Uncharacterized protein (DYNC1LI1) in Cavia porcellus [H0VJK8]

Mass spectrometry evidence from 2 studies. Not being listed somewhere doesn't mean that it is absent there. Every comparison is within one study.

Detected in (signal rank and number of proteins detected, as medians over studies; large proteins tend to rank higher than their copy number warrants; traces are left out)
retina | #510 of 6600 (1 study)
choroid | #850 of 6700 (1 study)
sclera | #1200 of 6100 (1 study)

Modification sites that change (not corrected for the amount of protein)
S517 phosphorylation (XP_003480197.1): aortic constriction plus isoproterenol heart failure vs sham control [left ventricle free wall of guinea pig hearts]: 2-fold lower (n=4)